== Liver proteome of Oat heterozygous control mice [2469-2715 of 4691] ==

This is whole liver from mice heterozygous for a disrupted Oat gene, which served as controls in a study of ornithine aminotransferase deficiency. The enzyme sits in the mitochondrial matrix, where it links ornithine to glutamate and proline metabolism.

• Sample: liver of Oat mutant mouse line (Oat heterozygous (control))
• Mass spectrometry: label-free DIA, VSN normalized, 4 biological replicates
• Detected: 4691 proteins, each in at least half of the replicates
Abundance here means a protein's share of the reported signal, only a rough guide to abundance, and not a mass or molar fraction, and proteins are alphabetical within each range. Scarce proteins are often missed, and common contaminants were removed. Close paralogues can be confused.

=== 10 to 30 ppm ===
• Abcc3 (ATP-binding cassette sub-family C member 3) [B2RX12]
• Abcf2 (ATP-binding cassette sub-family F member 2) [Q99LE6]
• Abcg5 (ATP-binding cassette sub-family G member 5) [Q99PE8]
• Abraxas2 (BRISC complex subunit Abraxas 2) [Q3TCJ1]
• Acss2 (Acetyl-coenzyme A synthetase, cytoplasmic) [Q9QXG4]
• Actr1b (Beta-centractin) [Q8R5C5]
• Acyp1 (Acylphosphatase-1) [P56376]
• Ada (Adenosine deaminase) [P03958]
• Ahcyl1 (S-adenosylhomocysteine hydrolase-like protein 1) [Q80SW1]
• Aip (AH receptor-interacting protein) [O08915]
• Aldh18a1 (Delta-1-pyrroline-5-carboxylate synthase) [Q9Z110]
• Amfr (E3 ubiquitin-protein ligase AMFR) [Q9R049]
• Ap3s1 (AP-3 complex subunit sigma-1) [Q9DCR2]
• Apcs (Serum amyloid P-component) [P12246]
• Arhgef1 (Rho guanine nucleotide exchange factor 1) [Q61210]
• Arih1 (E3 ubiquitin-protein ligase ARIH1) [Q9Z1K5]
• Arl8b (ADP-ribosylation factor-like protein 8B) [Q9CQW2]
• Armc10 (Armadillo repeat-containing protein 10) [Q9D0L7]
• Aspa (Aspartoacylase) [Q8R3P0]
• Atg5 (Autophagy protein 5) [Q99J83]
• Atg7 (Ubiquitin-like modifier-activating enzyme ATG7) [Q9D906]
• Baiap2 (BAR/IMD domain-containing adapter protein 2) [Q8BKX1]
• Basp1 (Brain acid soluble protein 1) [Q91XV3]
• Bclaf1 (Bcl-2-associated transcription factor 1) [Q8K019]
• Birc6 (Dual E2 ubiquitin-conjugating enzyme/E3 ubiquitin-protein ligase BIRC6) [O88738]
• Brcc3 (Lys-63-specific deubiquitinase BRCC36) [P46737]
• Btf3 (Transcription factor BTF3) [Q64152]
• Casp3 (Caspase-3) [P70677]
• Ccdc25 (Coiled-coil domain-containing protein 25) [Q78PG9]
• Cdc5l (Cell division cycle 5-like protein) [Q6A068]
• Cert1 (Ceramide transfer protein) [Q9EQG9]
• Cherp (Calcium homeostasis endoplasmic reticulum protein) [Q8CGZ0]
• Chordc1 (Cysteine and histidine-rich domain-containing protein 1) [Q9D1P4]
• Cirbp (Cold-inducible RNA-binding protein) [P60824]
• Cldn3 (Claudin-3) [Q9Z0G9]
• Clmn (Calmin) [Q8C5W0]
• Clptm1l (Lipid scramblase CLPTM1L) [Q8BXA5]
• Cnot1 (CCR4-NOT transcription complex subunit 1) [Q6ZQ08]
• Copz2 (Coatomer subunit zeta-2) [Q9JHH9]
• Coro1c (Coronin-1C) [Q9WUM4]
• Cpped1 (Serine/threonine-protein phosphatase CPPED1) [Q8BFS6]
• Cpsf7 (Cleavage and polyadenylation specificity factor subunit 7) [Q8BTV2]
• Creld2 (Protein disulfide isomerase Creld2) [Q9CYA0]
• Crkl (Crk-like protein) [P47941]
• Crocc (Rootletin) [Q8CJ40]
• Csnk2a2 (Casein kinase II subunit alpha') [O54833]
• Cul4b (Cullin-4B) [A2A432]
• Cyp2b23 (Cytochrome P450, family 2, subfamily b, polypeptide 23) [E9Q593]
• Cyp2c40 (Cytochrome P450 2C40) [P56657]
• Dcaf8 (DDB1- and CUL4-associated factor 8) [Q8N7N5]
• Ddah2 (Putative hydrolase DDAH2) [Q99LD8]
• Dhrsx (Polyprenol dehydrogenase) [Q8VBZ0]
• Dkc1 (H/ACA ribonucleoprotein complex subunit DKC1) [Q9ESX5]
• Dnajb4 (DnaJ homolog subfamily B member 4) [Q9D832]
• Dnajc1 (DnaJ homolog subfamily C member 1) [Q61712]
• Dnmt1 (DNA (cytosine-5)-methyltransferase 1) [P13864]
• Dolpp1 (Dolichyldiphosphatase 1) [Q9JMF7]
• Dpm3 (Dolichol-phosphate mannosyltransferase subunit 3) [Q9D1Q4]
• Dpy30 (Protein dpy-30 homolog) [Q99LT0]
• Dpysl4 (Dihydropyrimidinase-related protein 4) [O35098]
• Dsc2 (Desmocollin-2) [P55292]
• Ears2 (Nondiscriminating glutamyl-tRNA synthetase EARS2, mitochondrial) [Q9CXJ1]
• Eif2b2 (Translation initiation factor eIF2B subunit beta) [Q99LD9]
• Eif2b3 (Eukaryotic translation initiation factor 2B, subunit 3) [B1AUN2]
• Elac2 (Zinc phosphodiesterase ELAC protein 2) [Q80Y81]
• Emc4 (ER membrane protein complex subunit 4) [Q9CZX9]
• Emc7 (Endoplasmic reticulum membrane protein complex subunit 7) [Q9EP72]
• Epdr1 (Mammalian ependymin-related protein 1) [Q99M71]
• Eral1 (GTPase Era, mitochondrial) [Q9CZU4]
• Fam114a2 (Protein FAM114A2) [Q8VE88]
• Fam210b (Protein FAM210B, mitochondrial) [Q9D8B6]
• Fam98b (Protein FAM98B) [Q80VD1]
• Fdft1 (Squalene synthase) [P53798]
• Fhip2a (FHF complex subunit HOOK interacting protein 2A) [Q8CDM8]
• Flot1 (Flotillin-1) [O08917]
• Fmr1 (Fragile X messenger ribonucleoprotein 1) [P35922]
• Fndc3a (Fibronectin type-III domain-containing protein 3A) [Q8BX90]
• Fxn (Frataxin, mitochondrial) [O35943]
• G3bp2 (Ras GTPase-activating protein-binding protein 2) [P97379]
• Galnt2 (Polypeptide N-acetylgalactosaminyltransferase 2) [Q6PB93]
• Gbp5 (Guanylate-binding protein 5) [Q8CFB4]
• Gmpr (GMP reductase 1) [Q9DCZ1]
• Gnaq (Guanine nucleotide-binding protein G(q) subunit alpha) [P21279]
• Gng12 (Guanine nucleotide-binding protein G(I)/G(S)/G(O) subunit gamma-12) [Q9DAS9]
• Golga2 (Golgin subfamily A member 2) [Q921M4]
• Gopc (Golgi-associated PDZ and coiled-coil motif-containing protein) [Q8BH60]
• Grsf1 (G-rich sequence factor 1) [Q8C5Q4]
• H2-K1 (H-2 class I histocompatibility antigen, K-B alpha chain) [P01901]
• H2-L (H-2 class I histocompatibility antigen, L-D alpha chain) [P01897]
• H2-Q10 (H-2 class I histocompatibility antigen, Q10 alpha chain) [P01898]
• Hars2 (Histidine--tRNA ligase, mitochondrial) [Q99KK9]
• Hccs (Holocytochrome c-type synthase) [P53702]
• Hck (Tyrosine-protein kinase HCK) [P08103]
• Hdac1 (Histone deacetylase 1) [O09106]
• Hdgfl2 (Hepatoma-derived growth factor-related protein 2) [Q3UMU9]
• Hpcal1 (Hippocalcin-like protein 1) [P62748]
• Hypk (Huntingtin-interacting protein K) [Q9CR41]
• Ido2 (Indoleamine 2,3-dioxygenase 2) [Q8R0V5]
• Ier3ip1 (Immediate early response 3-interacting protein 1) [Q9CR20]
• Ifi35 (Interferon-induced 35 kDa protein homolog) [Q9D8C4]
• Ik (Protein Red) [Q9Z1M8]
• Inpp1 (Inositol polyphosphate 1-phosphatase) [P49442]
• Inpp5f (Phosphatidylinositide phosphatase SAC2) [Q8CDA1]
• Insr (Insulin receptor) [P15208]
• Ints6l (Integrator complex subunit 6-like) [Q8BND4]
• Kif1b (Kinesin-like protein KIF1B) [Q60575]
• Kpna3 (Importin subunit alpha-4) [O35344]
• L3hypdh (Trans-L-3-hydroxyproline dehydratase) [Q9CXA2]
• Llgl2 (LLGL scribble cell polarity complex component 2) [Q3TJ91]
• Lmf2 (Lipase maturation factor 2) [Q8C3X8]
• Lrrfip1 (Leucine-rich repeat flightless-interacting protein 1) [Q3UZ39]
• Maip1 (m-AAA protease-interacting protein 1, mitochondrial) [Q8BHE8]
• Man2c1 (Alpha-mannosidase 2C1) [Q91W89]
• Mapk1 (Mitogen-activated protein kinase 1) [P63085]
• Mapk9 (Mitogen-activated protein kinase 9) [Q9WTU6]
• Mat2b (Methionine adenosyltransferase 2 subunit beta) [Q99LB6]
• Mcl1 (Induced myeloid leukemia cell differentiation protein Mcl-1 homolog) [P97287]
• Mfn2 (Mitofusin-2) [Q80U63]
• Mix23 (Protein MIX23) [Q8R3Q6]
• Mlst8 (Target of rapamycin complex subunit LST8) [Q9DCJ1]
• Mmab (Corrinoid adenosyltransferase MMAB) [Q9D273]
• Mocs3 (Adenylyltransferase and sulfurtransferase MOCS3) [A2BDX3]
• Mpo (Myeloperoxidase) [P11247]
• Mrpl1 (Large ribosomal subunit protein uL1m) [Q99N96]
• Mrpl41 (Large ribosomal subunit protein mL41) [Q9CQN7]
• Mrps15 (Small ribosomal subunit protein uS15m) [Q9DC71]
• Mrps17 (Small ribosomal subunit protein uS17m) [Q9CQE3]
• Mrps24 (Small ribosomal subunit protein uS3m) [Q9CQV5]
• Mrps28 (Small ribosomal subunit protein bS1m) [Q9CY16]
• Mrps31 (Small ribosomal subunit protein mS31) [Q61733]
• Mrps33 (Small ribosomal subunit protein mS33) [Q9D2R8]
• Msh2 (DNA mismatch repair protein Msh2) [P43247]
• Mtfp1 (Mitochondrial fission process protein 1) [Q9CRB8]
• Mthfs (5-formyltetrahydrofolate cyclo-ligase) [Q9D110]
• Naa50 (N-alpha-acetyltransferase 50) [Q6PGB6]
• Napg (Gamma-soluble NSF attachment protein) [Q9CWZ7]
• Ndufa7 (NADH dehydrogenase [ubiquinone] 1 alpha subcomplex subunit 7) [Q9Z1P6]
• Nelfe (Negative elongation factor E) [P19426]
• Nhp2 (H/ACA ribonucleoprotein complex subunit 2) [Q9CRB2]
• Nipbl (Nipped-B-like protein) [Q6KCD5]
• Nlrx1 (NLR family member X1) [Q3TL44]
• Nmnat3 (Nicotinamide/nicotinic acid mononucleotide adenylyltransferase 3) [Q99JR6]
• Npc1 (NPC intracellular cholesterol transporter 1) [O35604]
• Npl (N-acetylneuraminate lyase) [Q9DCJ9]
• Nt5e (5'-nucleotidase) [Q61503]
• Nudt14 (Uridine diphosphate glucose pyrophosphatase NUDT14) [Q9D142]
• Nudt4 (Diphosphoinositol polyphosphate phosphohydrolase 2) [Q8R2U6]
• Nup107 (Nuclear pore complex protein Nup107) [Q8BH74]
• Nup214 (Nuclear pore complex protein Nup214) [Q80U93]
• Nup54 (Nuclear pore complex protein Nup54) [Q8BTS4]
• Nup62 (Nuclear pore glycoprotein p62) [Q63850]
• Nxf1 (Nuclear RNA export factor 1) [Q99JX7]
• Osbpl9 (Oxysterol-binding protein-related protein 9) [A2A8Z1]
• Oxr1 (Oxidation resistance protein 1) [Q4KMM3]
• Palmd (Palmdelphin) [Q9JHU2]
• Parp12 (Protein mono-ADP-ribosyltransferase PARP12) [Q8BZ20]
• Parp3 (Protein mono-ADP-ribosyltransferase PARP3) [Q3ULW8]
• Pea15 (Astrocytic phosphoprotein PEA-15) [Q62048]
• Pex7 (Peroxisomal targeting signal 2 receptor) [P97865]
• Pgam5 (Serine/threonine-protein phosphatase PGAM5, mitochondrial) [Q8BX10]
• Phactr4 (Phosphatase and actin regulator 4) [Q501J7]
• Phkg2 (Phosphorylase b kinase gamma catalytic chain, liver/testis isoform) [Q9DB30]
• Pigk (GPI-anchor transamidase) [Q9CXY9]
• Pin4 (Peptidyl-prolyl cis-trans isomerase NIMA-interacting 4) [Q9CWW6]
• Pla2g12b (Group XIIB secretory phospholipase A2-like protein) [Q99P27]
• Pld4 (5'-3' exonuclease PLD4) [Q8BG07]
• Pnkp (Bifunctional polynucleotide phosphatase/kinase) [Q9JLV6]
• Pofut1 (GDP-fucose protein O-fucosyltransferase 1) [Q91ZW2]
• Ppp1r11 (E3 ubiquitin-protein ligase PPP1R11) [Q8K1L5]
• Ppp3ca (Protein phosphatase 3 catalytic subunit alpha) [P63328]
• Ppp4r3a (Serine/threonine-protein phosphatase 4 regulatory subunit 3A) [Q6P2K6]
• Prorsd1 (Prolyl-tRNA synthetase associated domain-containing protein 1) [Q9D820]
• Prrc2c (Protein PRRC2C) [Q3TLH4]
• Psip1 (PC4 and SFRS1-interacting protein) [Q99JF8]
• Psmb10 (Proteasome subunit beta type-10) [O35955]
• Ptbp2 (Polypyrimidine tract-binding protein 2) [Q91Z31]
• Ptpmt1 (Phosphatidylglycerophosphatase and protein-tyrosine phosphatase 1) [Q66GT5]
• Ptpn23 (Tyrosine-protein phosphatase non-receptor type 23) [Q6PB44]
• Pxmp4 (Peroxisomal membrane protein 4) [Q9JJW0]
• Rac2 (Ras-related C3 botulinum toxin substrate 2) [Q05144]
• Rae1 (mRNA export factor) [Q8C570]
• Rap1a (Ras-related protein Rap-1A) [P62835]
• Rap1b (Ras-related protein Rap-1b) [Q99JI6]
• Raph1 (Ras association (RalGDS/AF-6) and pleckstrin homology domains 1) [F2Z3U3]
• Rbms1 (RNA-binding motif, single-stranded-interacting protein 1) [Q91W59]
• Renbp (N-acylglucosamine 2-epimerase) [P82343]
• Rhog (Rho-related GTP-binding protein RhoG) [P84096]
• Rpa3 (Replication protein A 14 kDa subunit) [Q9CQ71]
• Rpl28 (Large ribosomal subunit protein eL28) [P41105]
• Rras (Ras-related protein R-Ras) [P10833]
• Rufy3 (Protein RUFY3) [Q9D394]
• Sart1 (U4/U6.U5 tri-snRNP-associated protein 1) [Q9Z315]
• Sat2 (Thialysine N-epsilon-acetyltransferase) [Q6P8J2]
• Sco2 (Protein SCO2 homolog, mitochondrial) [Q8VCL2]
• Sdf4 (45 kDa calcium-binding protein) [Q61112]
• Sec13 (Protein SEC13 homolog) [Q9D1M0]
• Serpinb1a (Leukocyte elastase inhibitor A) [Q9D154]
• Sf3b5 (Splicing factor 3B subunit 5) [Q923D4]
• Shtn1 (Shootin-1) [Q8K2Q9]
• Slc22a27 (Solute carrier family 22 member 27) [Q76M72]
• Slc2a9 (Solute carrier family 2, facilitated glucose transporter member 9) [Q3T9X0]
• Slc44a1 (Choline transporter-like protein 1) [Q6X893]
• Slc6a13 (Sodium- and chloride-dependent GABA transporter 2) [P31649]
• Slco1a6 (Solute carrier organic anion transporter family member 1A6) [Q99J94]
• Smap (Small acidic protein) [Q9R0P4]
• Snrnp40 (U5 small nuclear ribonucleoprotein 40 kDa protein) [Q6PE01]
• Snrpc (U1 small nuclear ribonucleoprotein C) [Q62241]
• Snx6 (Sorting nexin-6) [Q6P8X1]
• Son (Protein SON) [Q9QX47]
• Sorbs2 (Sorbin and SH3 domain-containing protein 2) [Q3UTJ2]
• Srp9 (Signal recognition particle 9 kDa protein) [P49962]
• Stard5 (StAR-related lipid transfer protein 5) [Q9EPQ7]
• Stk38 (Serine/threonine-protein kinase 38) [Q91VJ4]
• Sugt1 (Protein SGT1 homolog) [Q9CX34]
• Sult1b1 (Sulfotransferase 1B1) [Q9QWG7]
• Sumf1 (Formylglycine-generating enzyme) [Q8R0F3]
• Synj2bp (Synaptojanin-2-binding protein) [Q9D6K5]
• Tf (Serotransferrin) [Q921I1]
• Tln2 (Talin-2) [Q71LX4]
• Tm6sf2 (Transmembrane 6 superfamily member 2) [Q8R1J1]
• Tmed1 (Transmembrane emp24 domain-containing protein 1) [Q3V009]
• Tmem11 (Transmembrane protein 11, mitochondrial) [Q8BK08]
• Tmem120a (Transmembrane protein 120A) [Q8C1E7]
• Tnpo2 (Transportin-2) [Q99LG2]
• Tns1 (Tensin-1) [E9Q0S6]
• Tollip (Toll-interacting protein) [Q9QZ06]
• Tor1aip1 (Torsin-1A-interacting protein 1) [Q921T2]
• Tor1b (Torsin-1B) [Q9ER41]
• Ttc7a (Tetratricopeptide repeat protein 7A) [Q8BGB2]
• Ube2i (SUMO-conjugating enzyme UBC9) [P63280]
• Uck1 (Uridine-cytidine kinase 1) [P52623]
• Ufd1 (Ubiquitin recognition factor in ER-associated degradation protein 1) [P70362]
• Ugt2b37 (UDP-glucuronosyltransferase) [Q8VCN3]
• Vasp (Vasodilator-stimulated phosphoprotein) [P70460]
• Vav2 (Guanine nucleotide exchange factor VAV2) [Q60992]
• Vkorc1 (Vitamin K epoxide reductase complex subunit 1) [Q9CRC0]
• Vnn3 (Vascular non-inflammatory molecule 3) [Q9QZ25]
• Vps35l (VPS35 endosomal protein-sorting factor-like) [Q8BWQ6]
• Washc3 (WASH complex subunit 3) [Q9CR27]
• Xpo5 (Exportin-5) [Q924C1]
• Xpot (Exportin-T) [Q9CRT8]
• Xrcc5 (X-ray repair cross-complementing protein 5) [P27641]
• Ythdf3 (YTH domain-containing family protein 3) [Q8BYK6]
• Zbp1 (Z-DNA-binding protein 1) [Q9QY24]
• Zc3h15 (Zinc finger CCCH domain-containing protein 15) [Q3TIV5]
• Zfr (Zinc finger RNA-binding protein) [O88532]
• Znf622 (Cytoplasmic 60S subunit biogenesis factor ZNF622) [Q91VY9]